**ftsA (Cell division protein FtsA) in Escherichia coli**

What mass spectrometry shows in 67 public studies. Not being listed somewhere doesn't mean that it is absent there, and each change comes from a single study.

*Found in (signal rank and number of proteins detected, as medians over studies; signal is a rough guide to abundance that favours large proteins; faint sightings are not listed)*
cultured cells (Escherichia coli with Escherichia virus T7) — no. 530 of 2700 (1 study)
cultured cells (Escherichia coli with Piromyces finnis) — no. 450 of 1600 (1 study)
biofilm — no. 790 of 2100 (2 studies, 630 to 960)
cultured cells — no. 760 of 1800 (54 studies, middle half 620 to 950)
adhered cells — no. 630 of 1000 (1 study)
cultured cells (Escherichia coli with Eggerthella lenta) — no. 830 of 1300 (1 study)
cultured cells (Escherichia coli with Escherichia phage hildybeyeler) — no. 1200 of 2400 (1 study)

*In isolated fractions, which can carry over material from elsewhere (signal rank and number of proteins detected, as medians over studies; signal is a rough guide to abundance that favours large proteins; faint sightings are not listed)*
cultured cells, 50S ribosomal subunits — no. 100 of 560 (1 study)
cultured cells, membranes — no. 310 of 1300 (1 study)
cultured cells, protein aggregates — no. 500 of 2400 (1 study)
cultured cells, membrane vesicles, gradient fraction 4 — no. 500 of 2000 (1 study)
cultured cells, membrane vesicles, gradient fraction 3 — no. 460 of 1600 (1 study)
cultured cells, membrane vesicles, gradient fraction 11 — no. 550 of 1900 (1 study)
cultured cells, membrane vesicles, gradient fraction 8 — no. 560 of 2000 (1 study)
cultured cells, membrane vesicles, gradient fraction 5 — no. 570 of 2000 (1 study)
cultured cells, soluble fraction — no. 600 of 2100 (1 study)

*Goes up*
periplasmic hGH production (Hbp signal peptide) vs empty vector [Escherichia coli W3110 Δrha cells carrying a rhamnose-inducible expression vector, grown in LB]: quantified only in Hbp-hGH (n=3)
sdsR deletion vs wild type [Escherichia coli K-12 MG1655 cells grown in Gutnick minimal medium and nitrogen-starved for 24 h]: 1.3× (n=3)
K4M* strain vs K4e parental strain [engineered formatotrophic Escherichia coli K4 strains]: 2.6× (n=3)
evolved K4Me1 vs K4e parental strain [engineered formatotrophic Escherichia coli K4 strains]: 2.2× (n=3)
evolved K4Me2 vs K4e parental strain [engineered formatotrophic Escherichia coli K4 strains]: 2.8× (n=3)

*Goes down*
dnaKJ deletion vs wild type [Escherichia coli MG1655 cells grown in LB]: 1.6× (n=2)

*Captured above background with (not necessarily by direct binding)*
PL6 probe enrichment vs DMSO [probe-labelled proteins enriched from live Escherichia coli K12 ΔpdxJ cells]: quantified only in PL6 (n=3)
DXPS pull-down vs blank control [pull-downs from Escherichia coli MG1655 lysate with His-tag immobilized DXPS]: quantified only in DXPS bait (n=3, technical repeats)

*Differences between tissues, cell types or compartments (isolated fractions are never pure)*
Tris/Triton X-100-soluble fraction vs Tris-soluble fraction [Escherichia coli K-12 MG1655 cells grown in LB to early stationary phase]: quantified only in Triton-soluble (n=3)
Tris/SDS-soluble fraction vs Tris-soluble fraction [Escherichia coli K-12 MG1655 cells grown in LB to early stationary phase]: quantified only in SDS-soluble (n=3)